== Protein changes when human H9 embryonic stem cells form embryoid bodies (rows 1–442 of 2213) ==

H9 embryonic stem cells were differentiated without direction into embryoid bodies: three days as floating aggregates, then six days attached on gelatin in serum-containing medium. Embryoid bodies contain a mixture of early cell types from all three germ layers and are compared here with the undifferentiated cells kept in defined serum-free medium.

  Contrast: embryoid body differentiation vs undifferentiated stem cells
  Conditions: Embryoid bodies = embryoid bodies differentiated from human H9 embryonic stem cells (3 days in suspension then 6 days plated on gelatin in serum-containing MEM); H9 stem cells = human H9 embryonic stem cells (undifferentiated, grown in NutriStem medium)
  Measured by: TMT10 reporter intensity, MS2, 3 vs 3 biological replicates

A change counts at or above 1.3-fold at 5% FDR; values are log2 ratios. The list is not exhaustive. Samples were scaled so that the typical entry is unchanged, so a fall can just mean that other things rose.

Of 9003 proteins tested, 1191 were higher and 1022 lower in “Embryoid bodies” than in “H9 stem cells”.

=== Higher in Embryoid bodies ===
symbol,protein name,log2 fold change,replicates agreeing
NR2F1,COUP transcription factor 1,+2.4,3/3
HAPLN1,Hyaluronan and proteoglycan link protein 1,+2.3,3/3
CRYAB,Alpha-crystallin B chain,+2.3,3/3
COL2A1,Collagen alpha-1(II) chain,+2.3,3/3
NCALD,Neurocalcin-delta,+2.3,3/3
PAX6,Paired box protein Pax-6,+2.3,3/3
TPPP3,Tubulin polymerization-promoting protein family member 3,+2.3,3/3
CD99L2,CD99 antigen-like protein 2,+2.2,3/3
CNTFR,Ciliary neurotrophic factor receptor subunit alpha,+2.2,3/3
RIMKLB,Beta-citrylglutamate synthase B,+2.2,3/3
NEDD9,Enhancer of filamentation 1,+2.1,3/3
ERICH5,Glutamate-rich protein 5,+2.1,3/3
KMO,Kynurenine 3-monooxygenase,+2.0,3/3
DAPL1,Death-associated protein-like 1,+2.0,3/3
BHMT,Betaine--homocysteine S-methyltransferase 1,+2.0,3/3
PRELP,Prolargin,+2.0,3/3
ALDH1A3,Retinaldehyde dehydrogenase 3,+1.9,3/3
FBN2,Fibrillin-2,+1.9,3/3
COL8A1,Collagen alpha-1(VIII) chain,+1.9,3/3
BBS2,BBSome complex member BBS2,+1.9,3/3
TPBG,Trophoblast glycoprotein,+1.9,3/3
ENO3,Beta-enolase,+1.8,3/3
RBP1,Retinol-binding protein 1,+1.8,3/3
SFRP2,Secreted frizzled-related protein 2,+1.8,3/3
ZBED4,Zinc finger BED domain-containing protein 4,+1.8,3/3
ROR2,Tyrosine-protein kinase transmembrane receptor ROR2,+1.8,3/3
SCD5,Stearoyl-CoA desaturase 5,+1.8,3/3
HES1,Transcription factor HES-1,+1.8,3/3
CRABP1,Cellular retinoic acid-binding protein 1,+1.7,3/3
ME3,"NADP-dependent malic enzyme, mitochondrial",+1.7,3/3
ADGRL3,Latrophilin-3,+1.7,3/3
CTNNA2,Catenin alpha-2,+1.7,3/3
SIX6,Homeobox protein SIX6,+1.7,3/3
HSD17B2,17-beta-hydroxysteroid dehydrogenase type 2,+1.7,3/3
HPGD,15-hydroxyprostaglandin dehydrogenase [NAD(+)],+1.7,3/3
CRYAA,Alpha-crystallin A chain,+1.7,3/3
MAB21L1,Putative nucleotidyltransferase MAB21L1,+1.7,3/3
TMSB15B/TMSB15A,Thymosin beta-15B,+1.7,3/3
WLS,Protein wntless homolog,+1.7,3/3
TGFB2,Transforming growth factor beta-2 proprotein,+1.6,3/3
CDH6,Cadherin-6,+1.6,3/3
MYL4,Myosin light chain 4,+1.6,3/3
DACH1,Dachshund homolog 1,+1.6,3/3
SERPINF1,Pigment epithelium-derived factor,+1.6,3/3
NCAM1,Neural cell adhesion molecule 1,+1.6,3/3
DUSP9,Dual specificity protein phosphatase 9,+1.6,3/3
CBX8,Chromobox protein homolog 8,+1.6,3/3
SAMD11,Sterile alpha motif domain-containing protein 11,+1.6,3/3
GPC6,Glypican-6,+1.6,3/3
MACROH2A2,Core histone macro-H2A.2,+1.6,3/3
ZBTB16,Zinc finger and BTB domain-containing protein 16,+1.6,3/3
ADAMTS16,A disintegrin and metalloproteinase with thrombospondin motifs 16,+1.6,3/3
LHX2,LIM/homeobox protein Lhx2,+1.6,3/3
RAX,Retinal homeobox protein Rx,+1.5,3/3
COL22A1,Collagen alpha-1(XXII) chain,+1.5,3/3
SHISA2,Protein shisa-2 homolog,+1.5,3/3
GFRA1,GDNF family receptor alpha-1,+1.5,3/3
CRABP2,Cellular retinoic acid-binding protein 2,+1.5,3/3
PPP1R14C,Protein phosphatase 1 regulatory subunit 14C,+1.5,3/3
CNN1,Calponin-1,+1.5,3/3
AHR,Aryl hydrocarbon receptor,+1.5,3/3
SLC35B3,Adenosine 3'-phospho 5'-phosphosulfate transporter 2,+1.5,3/3
EMILIN2,EMILIN-2,+1.5,3/3
CA2,Carbonic anhydrase 2,+1.5,3/3
SIX3,Homeobox protein SIX3,+1.5,3/3
MBNL2,Muscleblind-like protein 2,+1.5,3/3
SPHK1,Sphingosine kinase 1,+1.4,3/3
PGM5,Phosphoglucomutase-like protein 5,+1.4,3/3
H1-0,Histone H1.0,+1.4,3/3
CDH11,Cadherin-11,+1.4,3/3
PHYHIPL,Phytanoyl-CoA hydroxylase-interacting protein-like,+1.4,3/3
DLK1,Protein delta homolog 1,+1.4,3/3
NECAB2,N-terminal EF-hand calcium-binding protein 2,+1.4,3/3
PCDH19,Protocadherin-19,+1.4,3/3
LTBP1,Latent-transforming growth factor beta-binding protein 1,+1.4,3/3
HMX1,Homeobox protein HMX1,+1.4,3/3
SNCA,Alpha-synuclein,+1.4,3/3
RHOB,Rho-related GTP-binding protein RhoB,+1.4,3/3
CYP1B1,Cytochrome P450 1B1,+1.4,3/3
MGARP,Protein MGARP,+1.4,3/3
COL4A5,Collagen alpha-5(IV) chain,+1.4,3/3
CLIC6,Chloride intracellular channel protein 6,+1.4,3/3
MEIS1,Homeobox protein Meis1,+1.4,3/3
HP1BP3,Heterochromatin protein 1-binding protein 3,+1.4,3/3
COL12A1,Collagen alpha-1(XII) chain,+1.4,3/3
GPC3,Glypican-3,+1.4,3/3
SCUBE1,"Signal peptide, CUB and EGF-like domain-containing protein 1",+1.4,3/3
FLRT3,Leucine-rich repeat transmembrane protein FLRT3,+1.4,3/3
HOMER2,Homer protein homolog 2,+1.4,3/3
CASP7,Caspase-7,+1.4,3/3
COL4A2,Collagen alpha-2(IV) chain,+1.4,3/3
FANCL,E3 ubiquitin-protein ligase FANCL,+1.4,3/3
NCAN,Neurocan core protein,+1.3,3/3
MAP2,Microtubule-associated protein 2,+1.3,3/3
SMOC1,SPARC-related modular calcium-binding protein 1,+1.3,3/3
MXRA7,Matrix-remodeling-associated protein 7,+1.3,3/3
SERPINB9,Serpin B9,+1.3,3/3
CADM1,Cell adhesion molecule 1,+1.3,3/3
PDCD4,Programmed cell death protein 4,+1.3,3/3
NUAK2,NUAK family SNF1-like kinase 2,+1.3,3/3
GREB1L,GREB1-like protein,+1.3,3/3
HMGA2,High mobility group protein HMGI-C,+1.3,3/3
STOM,Stomatin,+1.3,3/3
EFNB2,Ephrin-B2,+1.3,3/3
FBLN1,Fibulin-1,+1.3,3/3
TPP1,Tripeptidyl-peptidase 1,+1.3,3/3
SRGAP3,SLIT-ROBO Rho GTPase-activating protein 3,+1.3,3/3
LRP2,Low-density lipoprotein receptor-related protein 2,+1.3,3/3
SDK2,Protein sidekick-2,+1.2,3/3
ZEB2,Zinc finger E-box-binding homeobox 2,+1.2,3/3
PRTG,Protogenin,+1.2,3/3
TNC,Tenascin,+1.2,3/3
H1-10,Histone H1.10,+1.2,3/3
CLEC19A,C-type lectin domain family 19 member A,+1.2,3/3
LRRC17,Leucine-rich repeat-containing protein 17,+1.2,3/3
MSI2,RNA-binding protein Musashi homolog 2,+1.2,3/3
CA3,Carbonic anhydrase 3,+1.2,3/3
EFEMP2,EGF-containing fibulin-like extracellular matrix protein 2,+1.2,3/3
RTL1,Retrotransposon-like protein 1,+1.2,3/3
BCL7A,B-cell CLL/lymphoma 7 protein family member A,+1.2,3/3
ARL4C,ADP-ribosylation factor-like protein 4C,+1.2,3/3
GALC,Galactocerebrosidase,+1.2,3/3
SMAD3,Mothers against decapentaplegic homolog 3,+1.2,3/3
SLC2A1,"Solute carrier family 2, facilitated glucose transporter member 1",+1.2,3/3
FBN1,Fibrillin-1,+1.2,3/3
HPCAL1/HPCA,Hippocalcin-like protein 1,+1.2,3/3
GGH,Gamma-glutamyl hydrolase,+1.2,3/3
HMCN1,Hemicentin-1,+1.2,3/3
LAMB1,Laminin subunit beta-1,+1.2,3/3
CPAMD8,C3 and PZP-like alpha-2-macroglobulin domain-containing protein 8,+1.2,3/3
LFNG,"Beta-1,3-N-acetylglucosaminyltransferase lunatic fringe",+1.2,3/3
PGAM2,Phosphoglycerate mutase 2,+1.2,3/3
PAX2,Paired box protein Pax-2,+1.2,3/3
BOC,Brother of CDO,+1.2,3/3
NR2F2,COUP transcription factor 2,+1.2,3/3
MCAM,Cell surface glycoprotein MUC18,+1.2,3/3
TFPI,Tissue factor pathway inhibitor,+1.2,3/3
ABCD1,ATP-binding cassette sub-family D member 1,+1.2,3/3
CDH2,Cadherin-2,+1.2,3/3
CDH13,Cadherin-13,+1.2,3/3
BACH2,Transcription regulator protein BACH2,+1.2,3/3
SOX5,Transcription factor SOX-5,+1.2,3/3
SCUBE3,"Signal peptide, CUB and EGF-like domain-containing protein 3",+1.2,3/3
PHC2,Polyhomeotic-like protein 2,+1.2,3/3
ALDH5A1,"Succinate-semialdehyde dehydrogenase, mitochondrial",+1.2,3/3
ZEB1,Zinc finger E-box-binding homeobox 1,+1.1,3/3
RAB11FIP4,Rab11 family-interacting protein 4,+1.1,3/3
CAMK2D,Calcium/calmodulin-dependent protein kinase type II subunit delta,+1.1,3/3
ANXA1,Annexin A1,+1.1,3/3
TAGLN,Transgelin,+1.1,3/3
IDUA,Alpha-L-iduronidase,+1.1,3/3
CLEC18C/CLEC18A/CLEC18B,C-type lectin domain family 18 member C,+1.1,3/3
COL26A1,Collagen alpha-1(XXVI) chain,+1.1,3/3
LAMA1,Laminin subunit alpha-1,+1.1,3/3
COL5A1,Collagen alpha-1(V) chain,+1.1,3/3
NGEF,Ephexin-1,+1.1,3/3
SPP1,Osteopontin,+1.1,3/3
SP8/SP9,Transcription factor Sp8,+1.1,3/3
RAB31,Ras-related protein Rab-31,+1.1,3/3
C11orf54,Ester hydrolase C11orf54,+1.1,3/3
CDH4,Cadherin-4,+1.1,3/3
FIGN,Fidgetin,+1.1,3/3
ATP6V1B1,"V-type proton ATPase subunit B, kidney isoform",+1.1,3/3
MFAP2,Microfibrillar-associated protein 2,+1.1,3/3
EML1,Echinoderm microtubule-associated protein-like 1,+1.1,3/3
MAPK8IP3,C-Jun-amino-terminal kinase-interacting protein 3,+1.1,3/3
ZNF521,Zinc finger protein 521,+1.1,3/3
NID1,Nidogen-1,+1.1,3/3
PTK2B,Protein-tyrosine kinase 2-beta,+1.1,3/3
GSTM2,Glutathione S-transferase Mu 2,+1.1,3/3
CYP7B1,Cytochrome P450 7B1,+1.1,3/3
COL4A1,Collagen alpha-1(IV) chain,+1.1,3/3
CADM2,Cell adhesion molecule 2,+1.1,3/3
SYNPO,Synaptopodin,+1.1,3/3
STC2,Stanniocalcin-2,+1.1,3/3
MVB12B,Multivesicular body subunit 12B,+1.1,3/3
LZTFL1,Leucine zipper transcription factor-like protein 1,+1.1,3/3
ZNF516,Zinc finger protein 516,+1.1,3/3
GLB1L,Beta-galactosidase-1-like protein,+1.1,3/3
STON1,Stonin-1,+1.1,3/3
IDH2,"Isocitrate dehydrogenase [NADP], mitochondrial",+1.0,3/3
NOL4L,Nucleolar protein 4-like,+1.0,3/3
TGM2,Protein-glutamine gamma-glutamyltransferase 2,+1.0,3/3
FOXG1,Forkhead box protein G1,+1.0,3/3
EFEMP1,EGF-containing fibulin-like extracellular matrix protein 1,+1.0,3/3
SRR,Serine racemase,+1.0,3/3
BTBD17,BTB/POZ domain-containing protein 17,+1.0,3/3
FRZB,Secreted frizzled-related protein 3,+1.0,3/3
DPYD,Dihydropyrimidine dehydrogenase [NADP(+)],+1.0,3/3
CUL9,Cullin-9,+1.0,3/3
KLF3,Krueppel-like factor 3,+1.0,3/3
PTGR3,Prostaglandin reductase 3,+1.0,3/3
CRYBB3,Beta-crystallin B3,+1.0,3/3
ITGA1,Integrin alpha-1,+1.0,3/3
TPM1,Tropomyosin 1,+1.0,3/3
CLEC3B,Tetranectin,+1.0,3/3
EPHB3,Ephrin type-B receptor 3,+1.0,3/3
GFRA2,GDNF family receptor alpha-2,+1.0,3/3
CRIP2,Cysteine-rich protein 2,+1.0,3/3
EFNA5,Ephrin-A5,+1.0,3/3
S100A13,Protein S100-A13,+1.0,3/3
PLIN2,Perilipin-2,+1.0,3/3
CCDC92,Coiled-coil domain-containing protein 92,+1.0,3/3
PDE10A,"cAMP and cAMP-inhibited cGMP 3',5'-cyclic phosphodiesterase 10A",+1.0,3/3
FABP4,"Fatty acid-binding protein, adipocyte",+1.0,3/3
FREM2,FRAS1-related extracellular matrix protein 2,+1.0,3/3
THBS1,Thrombospondin-1,+1.0,3/3
DPYSL4,Dihydropyrimidinase-related protein 4,+1.0,3/3
RNF170,E3 ubiquitin-protein ligase RNF170,+1.0,3/3
KLKB1,Plasma kallikrein,+1.0,3/3
SETD7,Histone-lysine N-methyltransferase SETD7,+1.0,3/3
CALD1,Caldesmon,+1.0,3/3
LARP7,La-related protein 7,+1.0,3/3
LRRC4B,Leucine-rich repeat-containing protein 4B,+1.0,3/3
GAS1,Growth arrest-specific protein 1,+1.0,3/3
MOXD1,DBH-like monooxygenase protein 1,+1.0,3/3
LHX5/LHX1,LIM/homeobox protein Lhx5,+1.0,3/3
FN3K,Fructosamine-3-kinase,+1.0,3/3
CNTN6,Contactin-6,+1.0,3/3
P4HA1,Prolyl 4-hydroxylase subunit alpha-1,+1.0,3/3
PALLD,Palladin,+1.0,3/3

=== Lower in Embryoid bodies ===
gene,protein,log2 fold change,replicates agreeing
FOXD3,Forkhead box protein D3,-2.3,3/3
POU5F1,"POU domain, class 5, transcription factor 1",-2.2,3/3
OGFRL1,Opioid growth factor receptor-like protein 1,-2.0,3/3
SLC6A8,Sodium- and chloride-dependent creatine transporter 1,-2.0,3/3
SYT2,Synaptotagmin-2,-2.0,3/3
TMOD1,Tropomodulin-1,-1.9,3/3
CALB1,Calbindin,-1.8,3/3
FTL,Ferritin light chain,-1.8,3/3
PRDM14,PR domain zinc finger protein 14,-1.8,3/3
L1TD1,LINE-1 type transposase domain-containing protein 1,-1.8,3/3
PDPN,Podoplanin,-1.7,3/3
SCD,Stearoyl-CoA desaturase,-1.7,3/3
DNMT3B,DNA (cytosine-5)-methyltransferase 3B,-1.7,3/3
SLC38A5,Sodium-coupled neutral amino acid transporter 5,-1.6,3/3
PCDH1,Protocadherin-1,-1.6,3/3
FTH1,Ferritin heavy chain,-1.6,3/3
LCK,Tyrosine-protein kinase Lck,-1.6,3/3
ANOS1,Anosmin-1,-1.5,3/3
FGFBP3,Fibroblast growth factor-binding protein 3,-1.5,3/3
CUZD1,CUB and zona pellucida-like domain-containing protein 1,-1.5,3/3
TNFRSF8,Tumor necrosis factor receptor superfamily member 8,-1.5,3/3
CNMD,Leukocyte cell-derived chemotaxin 1,-1.5,3/3
HMGCS1,"Hydroxymethylglutaryl-CoA synthase, cytoplasmic",-1.5,3/3
PRKCQ,Protein kinase C theta type,-1.5,3/3
SIGIRR,Single Ig IL-1-related receptor,-1.5,3/3
DPPA4,Developmental pluripotency-associated protein 4,-1.5,3/3
ASNS,Asparagine synthetase [glutamine-hydrolyzing],-1.5,3/3
TRIML2,Probable E3 ubiquitin-protein ligase TRIML2,-1.4,3/3
GFPT2,Glutamine--fructose-6-phosphate aminotransferase [isomerizing] 2,-1.4,3/3
LRG1,Leucine-rich alpha-2-glycoprotein,-1.4,3/3
SCG3,Secretogranin-3,-1.4,3/3
NANOG/NANOGP1/NANOGP8,Homeobox protein NANOG,-1.4,3/3
RBPMS2,RNA-binding protein with multiple splicing 2,-1.4,3/3
ZNF85,Zinc finger protein 85,-1.4,3/3
TMT1A,Thiol S-methyltransferase TMT1A,-1.4,3/3
CAMKV,CaM kinase-like vesicle-associated protein,-1.3,3/3
SPIN4,Spindlin-4,-1.3,3/3
CDC123,Translation initiation factor eIF2 assembly protein,-1.3,3/3
IDO1,"Indoleamine 2,3-dioxygenase 1",-1.3,3/3
USP44,Ubiquitin carboxyl-terminal hydrolase 44,-1.3,3/3
VRTN,Vertnin,-1.3,3/3
KCTD14,BTB/POZ domain-containing protein KCTD14,-1.3,3/3
PCLAF,PCNA-associated factor,-1.3,3/3
ESRP1,Epithelial splicing regulatory protein 1,-1.3,3/3
PYCARD,Apoptosis-associated speck-like protein containing a CARD,-1.3,3/3
SYT6,Synaptotagmin-6,-1.3,3/3
KPNA2,Importin subunit alpha-1,-1.3,3/3
POLR3G,DNA-directed RNA polymerase III subunit RPC7,-1.3,3/3
SLC6A6,Sodium- and chloride-dependent taurine transporter,-1.3,3/3
SNCG,Gamma-synuclein,-1.3,3/3
FXYD7,FXYD domain-containing ion transport regulator 7,-1.3,3/3
DHCR24,Delta(24)-sterol reductase,-1.3,3/3
HTATIP2,Protein HTATIP2,-1.3,3/3
ZSCAN10,Zinc finger and SCAN domain-containing protein 10,-1.3,3/3
FLT1,Vascular endothelial growth factor receptor 1,-1.2,3/3
CLDN6,Claudin-6,-1.2,3/3
SLC29A1,Equilibrative nucleoside transporter 1,-1.2,3/3
SYN1,Synapsin-1,-1.2,3/3
ITPK1,Inositol-tetrakisphosphate 1-kinase,-1.2,3/3
FAM124A,Protein FAM124A,-1.2,3/3
HSD11B2,11-beta-hydroxysteroid dehydrogenase type 2,-1.2,3/3
POMP,Proteasome maturation protein,-1.2,3/3
ESRP2,Epithelial splicing regulatory protein 2,-1.2,3/3
UNC93B1,Protein unc-93 homolog B1,-1.1,3/3
LAMB2,Laminin subunit beta-2,-1.1,3/3
CHST4,Carbohydrate sulfotransferase 4,-1.1,3/3
FADS2,Acyl-CoA 6-desaturase,-1.1,3/3
CDCA7L,Cell division cycle-associated 7-like protein,-1.1,3/3
ATP1A3,Sodium/potassium-transporting ATPase subunit alpha-3,-1.1,3/3
FGFR4,Fibroblast growth factor receptor 4,-1.1,3/3
FGD5,"FYVE, RhoGEF and PH domain-containing protein 5",-1.1,3/3
MCRIP2,MAPK regulated corepressor interacting protein 2,-1.1,3/3
PCSK9,Proprotein convertase subtilisin/kexin type 9,-1.1,3/3
TUBA4A,Tubulin alpha-4A chain,-1.1,3/3
L1RE1,LINE-1 retrotransposable element ORF1 protein,-1.1,3/3
SLC1A5,Neutral amino acid transporter B(0),-1.1,3/3
EPHA1,Ephrin type-A receptor 1,-1.1,3/3
ITM2C,Integral membrane protein 2C,-1.1,3/3
FAR2,Fatty acyl-CoA reductase 2,-1.1,3/3
DNAJC15,DnaJ homolog subfamily C member 15,-1.1,3/3
TESC,Calcineurin B homologous protein 3,-1.1,3/3
PIPOX,Peroxisomal sarcosine oxidase,-1.0,3/3
SMPDL3B,Acid sphingomyelinase-like phosphodiesterase 3b,-1.0,3/3
EPCAM,Epithelial cell adhesion molecule,-1.0,3/3
FDFT1,Squalene synthase,-1.0,3/3
PRELID1,"PRELI domain-containing protein 1, mitochondrial",-1.0,3/3
CD9,CD9 antigen,-1.0,3/3
FOXO1,Forkhead box protein O1,-1.0,3/3
ERBB2,Receptor tyrosine-protein kinase erbB-2,-1.0,3/3
DHRS3,Short-chain dehydrogenase/reductase 3,-1.0,3/3
HPDL,4-hydroxyphenylpyruvate dioxygenase-like protein,-1.0,3/3
JARID2,Protein Jumonji,-1.0,3/3
PINX1,PIN2/TERF1-interacting telomerase inhibitor 1,-1.0,3/3
TCF7L1,Transcription factor 7-like 1,-1.0,3/3
CYP51A1,Lanosterol 14-alpha demethylase,-1.0,3/3
CGNL1,Cingulin-like protein 1,-1.0,3/3
TBRG4,FAST kinase domain-containing protein 4,-1.0,3/3
CDC6,Cell division control protein 6 homolog,-1.0,3/3
MID1IP1,Mid1-interacting protein 1,-1.0,3/3
PCYT1B,Choline-phosphate cytidylyltransferase B,-1.0,3/3
UBE2S,Ubiquitin-conjugating enzyme E2 S,-1.0,3/3
HMMR,Hyaluronan mediated motility receptor,-1.0,3/3
BUB1,Mitotic checkpoint serine/threonine-protein kinase BUB1,-1.0,3/3
GPATCH4,G patch domain-containing protein 4,-1.0,3/3
TARS1,"Threonine--tRNA ligase 1, cytoplasmic",-1.0,3/3
DTX3L,E3 ubiquitin-protein ligase DTX3L,-1.0,3/3
MAP7,Ensconsin,-1.0,3/3
SLC39A14,Metal cation symporter ZIP14,-1.0,3/3
KLHL4,Kelch-like protein 4,-1.0,3/3
SLC38A2,Sodium-coupled neutral amino acid symporter 2,-0.9,3/3
A0A1W2PRW1,,-0.9,3/3
PIM2,Serine/threonine-protein kinase pim-2,-0.9,3/3
CRIPTO/CRIPTO3,Protein Cripto,-0.9,3/3
TIMM17A,Mitochondrial import inner membrane translocase subunit Tim17-A,-0.9,3/3
UGP2,UTP--glucose-1-phosphate uridylyltransferase,-0.9,3/3
MEA1,Male-enhanced antigen 1,-0.9,3/3
GMNN,Geminin,-0.9,3/3
FAM111B,Serine protease FAM111B,-0.9,3/3
AGFG2,Arf-GAP domain and FG repeat-containing protein 2,-0.9,3/3
TTC39B,Tetratricopeptide repeat protein 39B,-0.9,3/3
PRKAR1B,cAMP-dependent protein kinase type I-beta regulatory subunit,-0.9,3/3
SQLE,Squalene monooxygenase,-0.9,3/3
CYP2S1,Cytochrome P450 2S1,-0.9,3/3
PODXL,Podocalyxin,-0.9,3/3
VGF,Neurosecretory protein VGF,-0.9,3/3
FAR1,Fatty acyl-CoA reductase 1,-0.9,3/3
TSR3,18S rRNA aminocarboxypropyltransferase,-0.9,3/3
FHIP1A,FHF complex subunit HOOK-interacting protein 1A,-0.9,3/3
GOLM1,Golgi membrane protein 1,-0.9,3/3
PLCXD1,PI-PLC X domain-containing protein 1,-0.9,3/3
C6orf132,Uncharacterized protein C6orf132,-0.9,3/3
SP110,Sp110 nuclear body protein,-0.9,3/3
CRYBG1,Beta/gamma crystallin domain-containing protein 1,-0.9,3/3
PCP4L1,Purkinje cell protein 4-like protein 1,-0.9,3/3
CDH3,Cadherin-3,-0.9,3/3
SLFN13,Schlafen family member 13,-0.9,3/3
HERC5,E3 ISG15--protein ligase HERC5,-0.9,3/3
CDC20,Cell division cycle protein 20 homolog,-0.9,3/3
ZNF483,Zinc finger protein 483,-0.9,3/3
CLUH,Clustered mitochondria protein homolog,-0.9,3/3
PAIP2,Polyadenylate-binding protein-interacting protein 2,-0.9,3/3
ICAM3,Intercellular adhesion molecule 3,-0.9,3/3
SLC43A3,Equilibrative nucleobase transporter 1,-0.9,3/3
DDX21,Nucleolar RNA helicase 2,-0.9,3/3
MKI67,Proliferation marker protein Ki-67,-0.9,3/3
ZNF589,Zinc finger protein 589,-0.9,3/3
CSDE1,Cold shock domain-containing protein E1,-0.9,3/3
TACC3,Transforming acidic coiled-coil-containing protein 3,-0.9,3/3
SPINT2,Kunitz-type protease inhibitor 2,-0.9,3/3
HELLS,Lymphoid-specific helicase,-0.9,3/3
KCNN2,Small conductance calcium-activated potassium channel protein 2,-0.8,3/3
TNFRSF10A,Tumor necrosis factor receptor superfamily member 10A,-0.8,3/3
C1RL,Complement C1r subcomponent-like protein,-0.8,3/3
RBM47,RNA-binding protein 47,-0.8,3/3
ESPN,Espin,-0.8,3/3
DESI2,Deubiquitinase DESI2,-0.8,3/3
GNAO1,Guanine nucleotide-binding protein G(o) subunit alpha,-0.8,3/3
KLRG2,Killer cell lectin-like receptor subfamily G member 2,-0.8,3/3
ERVMER34-1,Endogenous retroviral envelope protein HEMO,-0.8,3/3
RIPOR2,Rho family-interacting cell polarization regulator 2,-0.8,3/3
RAB13,Ras-related protein Rab-13,-0.8,3/3
RRM2,Ribonucleoside-diphosphate reductase subunit M2,-0.8,3/3
SPINT1,Kunitz-type protease inhibitor 1,-0.8,3/3
SLC38A1,Sodium-coupled neutral amino acid symporter 1,-0.8,3/3
FAM222B,Protein FAM222B,-0.8,3/3
SLC43A2,Large neutral amino acids transporter small subunit 4,-0.8,3/3
FERMT1,Fermitin family homolog 1,-0.8,3/3
TFB2M,"Dimethyladenosine transferase 2, mitochondrial",-0.8,3/3
NLRP2,"NACHT, LRR and PYD domains-containing protein 2",-0.8,3/3
NEFM,Neurofilament medium polypeptide,-0.8,3/3
ACSL3,Fatty acid CoA ligase Acsl3,-0.8,3/3
DNA2,DNA replication ATP-dependent helicase/nuclease DNA2,-0.8,3/3
FEZ1,Fasciculation and elongation protein zeta-1,-0.8,3/3
TXLNG,Gamma-taxilin,-0.8,3/3
TOP2A,DNA topoisomerase 2-alpha,-0.8,3/3
ARMCX2,Armadillo repeat-containing X-linked protein 2,-0.8,3/3
SLC7A5,Large neutral amino acids transporter small subunit 1,-0.8,3/3
ARHGEF5,Rho guanine nucleotide exchange factor 5,-0.8,3/3
TNK1,Non-receptor tyrosine-protein kinase TNK1,-0.8,3/3
TERF1,Telomeric repeat-binding factor 1,-0.8,3/3
CLSPN,Claspin,-0.8,3/3
SLCO4C1,Solute carrier organic anion transporter family member 4C1,-0.8,3/3
FAM83F,Protein FAM83F,-0.8,3/3
RIMS2,Regulating synaptic membrane exocytosis 2,-0.8,3/3
HELB,DNA helicase B,-0.8,3/3
RFWD3,E3 ubiquitin-protein ligase RFWD3,-0.8,3/3
CYBA,Cytochrome b-245 light chain,-0.8,3/3
SHANK2,SH3 and multiple ankyrin repeat domains protein 2,-0.8,3/3
MARCHF7,E3 ubiquitin-protein ligase MARCHF7,-0.8,3/3
TCEAL8,Transcription elongation factor A protein-like 8,-0.8,3/3
KDR,Vascular endothelial growth factor receptor 2,-0.8,3/3
FASTKD2,"FAST kinase domain-containing protein 2, mitochondrial",-0.8,3/3
SLC7A11,Cystine/glutamate transporter,-0.8,3/3
FHDC1,FH2 domain-containing protein 1,-0.8,3/3
SSNA1,Microtubule nucleation factor SSNA1,-0.8,3/3
ROR1,Inactive tyrosine-protein kinase transmembrane receptor ROR1,-0.8,3/3
ZNF93,Zinc finger protein 93,-0.8,3/3
IFNGR1,Interferon gamma receptor 1,-0.8,3/3
PLK1,Serine/threonine-protein kinase PLK1,-0.8,3/3
CDH1,Cadherin-1,-0.8,3/3
ZNF281,Zinc finger protein 281,-0.8,3/3
SUV39H1,Histone-lysine N-methyltransferase SUV39H1,-0.8,3/3
HLA-DQB1,"HLA class II histocompatibility antigen, DQ beta 1 chain",-0.8,3/3
LAD1,Ladinin-1,-0.8,3/3
CCNB1,G2/mitotic-specific cyclin-B1,-0.8,3/3
MAL2,Protein MAL2,-0.8,3/3
FBXO5,F-box only protein 5,-0.8,3/3
CKMT1A,"Creatine kinase U-type, mitochondrial",-0.8,3/3
MOCOS,Molybdenum cofactor sulfurase,-0.7,3/3
F11R,Junctional adhesion molecule A,-0.7,3/3
CDKN2AIPNL,CDKN2AIP N-terminal-like protein,-0.7,3/3
PCDH18,Protocadherin-18,-0.7,3/3
SYN3,Synapsin-3,-0.7,3/3
CHEK1,Serine/threonine-protein kinase Chk1,-0.7,3/3
TMEM120B,Transmembrane protein 120B,-0.7,3/3
KNSTRN,Small kinetochore-associated protein,-0.7,3/3
TTC9,Tetratricopeptide repeat protein 9A,-0.7,3/3
KDF1,Keratinocyte differentiation factor 1,-0.7,3/3
GANC,Neutral alpha-glucosidase C,-0.7,3/3
PMAIP1,Phorbol-12-myristate-13-acetate-induced protein 1,-0.7,3/3
TTK,Dual specificity protein kinase TTK,-0.7,3/3

Core pluripotency proteins such as OCT4 (POU5F1), FOXD3, PRDM14, DNMT3B and L1TD1 fall, while neural regulators (PAX6, NR2F1, HES1, CNTFR), cartilage matrix components (COL2A1, HAPLN1, prolargin) and retinoid-handling proteins (ALDH1A3, CRABP1, RBP1) rise. The two states were also grown in different media, so some changes, for example in sterol and fatty acid synthesis enzymes, may reflect serum exposure.